Uba3 (NEDD8-activating enzyme E1 catalytic subunit) in Rattus norvegicus [Q99MI7]

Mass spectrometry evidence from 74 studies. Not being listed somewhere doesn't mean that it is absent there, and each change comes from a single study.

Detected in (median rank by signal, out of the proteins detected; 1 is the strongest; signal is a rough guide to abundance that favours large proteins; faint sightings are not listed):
spermatids	rank 480 of 4200 (1 study)
spermatocytes	rank 560 of 4300 (1 study)
PC12 cells	rank 940 of 3600 (3 studies, 690 to 1700)
Sertoli cells	rank 1100 of 4400 (1 study)
primitive heart tube	rank 1500 of 7100 (1 study)
testis	rank 1000 of 3000 (4 studies, 940 to 1200)
heart primordium	rank 1600 of 7200 (1 study)
INS-1 832/13 cells	rank 1100 of 3200 (1 study)
neurointermediate lobe of pituitary	rank 1700 of 7400 (2 studies, 1400 to 2000)
astrocytes	rank 1200 of 3700 (1 study)
RCS cells	rank 1200 of 3400 (1 study)
INS-1E cells	rank 2100 of 10000 (1 study)
cerebellum molecular layer	rank 1500 of 5100 (1 study)
cerebellar white matter	rank 1500 of 4900 (1 study)
cerebrospinal fluid	rank 680 of 990 (1 study)
right ventricle	rank 1600 of 5300 (1 study)
nucleus accumbens	rank 1700 of 5900 (2 studies, 1200 to 2300)
frontal cortex	rank 1700 of 5800 (2 studies, 1700 to 1800)
NR8383 cells	rank 1800 of 6000 (1 study)
ovary	rank 1100 of 2400 (1 study)
medial prefrontal cortex	rank 1600 of 4500 (1 study)
left ventricle	rank 1800 of 5400 (1 study)
cortical neurons	rank 1600 of 4700 (1 study)
INS-1 cells	rank 1700 of 5000 (1 study)
spinal cord	rank 1800 of 5500 (4 studies, 1600 to 2400)
left atrium	rank 1900 of 5600 (1 study)
heart ventricle	rank 1200 of 2100 (1 study)
heart	rank 1700 of 4300 (8 studies, middle half 1600 to 2300)
hippocampus	rank 1900 of 5200 (6 studies, 1200 to 3400)
right atrium	rank 2000 of 5700 (1 study)
cardiac fibroblasts	rank 1400 of 2800 (1 study)
cardiomyocytes	rank 1600 of 3500 (4 studies, 490 to 2000)
thymus	rank 1700 of 3800 (1 study)
lateral septum	rank 1800 of 3800 (1 study)
trigeminal ganglion	rank 2000 of 4800 (1 study)
brain	rank 1600 of 3000 (8 studies, middle half 1400 to 1900)
cultured neuronal cells	rank 2400 of 6300 (1 study)
prostate	rank 1900 of 3900 (1 study)
skeletal muscle	rank 1800 of 3400 (1 study)
lung	rank 2300 of 5100 (3 studies, 1700 to 2300)
liver	rank 2000 of 3700 (7 studies, 150 to 2200)
kidney	rank 2300 of 5100 (5 studies, 1800 to 2600)
heart left ventricle	rank 1900 of 3300 (4 studies, 1600 to 2100)
medial amygdala	rank 2200 of 4500 (1 study)
bone marrow mesenchymal stromal cells	rank 2800 of 7300 (1 study)
submandibular gland	rank 2300 of 4700 (1 study)
neocortex	rank 2000 of 3300 (1 study)
oligodendrocyte precursor cells	rank 2200 of 3400 (1 study)
R28 cells	rank 2900 of 4200 (1 study)

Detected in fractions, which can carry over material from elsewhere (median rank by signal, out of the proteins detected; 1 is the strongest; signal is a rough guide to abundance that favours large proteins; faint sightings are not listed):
INS-1E cells, cytoplasm	rank 1000 of 6800 (1 study)

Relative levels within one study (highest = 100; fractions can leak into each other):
testis 100, brain 41, heart 39, skeletal muscle 33, down to spleen 16
testis 100, skeletal muscle 47, kidney 36, lung 33
fractions of INS-1E cells: cytoplasm 100, whole 32, membranes 2, nucleus 2

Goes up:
thapsigargin 200 nM (24 h) vs untreated, in rat INS-1E insulinoma cells: 2.3× (n=2)
7-day myotubes vs undifferentiated myoblasts, in membrane-enriched fraction of rat L6 myoblast cell line differentiated into myotubes: 1.5× (n=3)

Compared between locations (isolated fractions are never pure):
cytoplasm vs total lysate, in Rattus norvegicus INS-1E cells: 2.4× higher (n=3)
membrane fraction vs total lysate, in Rattus norvegicus INS-1E cells: 18× lower (n=3)
nucleus vs total lysate, in Rattus norvegicus INS-1E cells: 17× lower (n=3)
skeletal muscle vs liver, both fresh frozen, in Rattus norvegicus: 5.3× higher (n=4)
testis vs liver, both fresh frozen, in Rattus norvegicus: 6.1× higher (n=4)
testis vs kidney, in Rattus norvegicus: 2.9× higher (n=4)